== Protein phosphatase 1 regulatory subunit 3F (Ppp1r3f), Mus musculus [Q9JIG4] ==

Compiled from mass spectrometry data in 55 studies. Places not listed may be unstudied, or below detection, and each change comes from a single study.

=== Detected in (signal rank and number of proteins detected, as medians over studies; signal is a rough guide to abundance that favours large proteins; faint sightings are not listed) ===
• femur [no. 1800 of 6200 (1 study)]
• pelvis [no. 2100 of 6100 (1 study)]
• midbrain [no. 2100 of 5100 (1 study)]
• forearm bone [no. 2400 of 6400 (1 study)]
• retina [no. 2700 of 7300 (3 studies, 1500 to 5000)]
• thalamus [no. 3100 of 8800 (1 study)]
• hypothalamus [no. 3200 of 7100 (3 studies, 2800 to 4200)]
• intestine [no. 3400 of 8000 (1 study)]
• glomerulus [no. 3200 of 6300 (1 study)]
• naive CD4+ T cells [no. 2900 of 4500 (1 study)]
• brain [no. 3500 of 6700 (18 studies, middle half 3100 to 3700)]
• cerebral cortex [no. 3700 of 7000 (5 studies, 2800 to 4400)]
• prefrontal cortex [no. 3500 of 6300 (2 studies, 3400 to 3600)]
• lung [no. 4000 of 8300 (2 studies, 2200 to 5800)]
• nucleus accumbens [no. 3300 of 5400 (1 study)]
• dentate gyrus [no. 3100 of 4700 (1 study)]
• striatum [no. 3700 of 6700 (4 studies, 2400 to 4900)]
• cerebellum [no. 3600 of 6300 (2 studies, 2800 to 4300)]
• hippocampus [no. 4100 of 6800 (8 studies, middle half 3800 to 4500)]
• cortex [no. 4400 of 6700 (1 study)]
• cortical neurons [no. 6000 of 8600 (1 study)]
• primary neurons [no. 6400 of 9200 (1 study)]

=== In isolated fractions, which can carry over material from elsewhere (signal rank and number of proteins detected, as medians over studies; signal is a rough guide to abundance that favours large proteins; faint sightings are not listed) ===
• bone marrow, membranes [no. 1800 of 8500 (1 study)]

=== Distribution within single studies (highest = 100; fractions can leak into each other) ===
• lung 100, brain 47
• dorsal spinal cord 100, dorsal root ganglion 5

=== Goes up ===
• 4 weeks vs 1 week of age [brain of C57BL/6J mice]: 1.5-fold (n=9)

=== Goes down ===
• 8 weeks vs 4 weeks of age [spleen of C57BL/6J mice]: 1.8-fold (n=10)

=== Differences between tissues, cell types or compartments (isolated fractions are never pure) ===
• dorsal spinal cord vs dorsal root ganglia [Mus musculus]: 22-fold higher (n=6)

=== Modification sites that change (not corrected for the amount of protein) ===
• S519 phosphorylation (Q9JIG4): high KCl (56 mM, 5 min) vs low KCl (5.6 mM, 5 min) [cultured hippocampal neurons from mouse embryos (DIV21)]: 1.7-fold lower (n=4)
• S628 phosphorylation (Q9JIG4): TrkC D240A;D242A knock-in vs wild type [cortex of 4-6 week-old mice]: 1.4-fold higher (n=4)
• T518 phosphorylation (Q9JIG4): high KCl (56 mM, 5 min) vs low KCl (5.6 mM, 5 min) [cultured hippocampal neurons from mouse embryos (DIV21)]: 2.1-fold lower (n=4)